H2A, Histone H2A, Salmo salar [B5X851]

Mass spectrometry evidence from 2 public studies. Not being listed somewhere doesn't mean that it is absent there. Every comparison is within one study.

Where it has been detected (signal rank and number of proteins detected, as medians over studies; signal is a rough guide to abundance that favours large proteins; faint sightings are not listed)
skin mucus	no. 15 of 860 (1 study)
pituitary gland	no. 150 of 9400 (1 study)
cerebellum	no. 350 of 9300 (1 study)
medulla oblongata	no. 430 of 9100 (1 study)
optic tectum	no. 750 of 9400 (1 study)
telencephalon	no. 1000 of 9700 (1 study)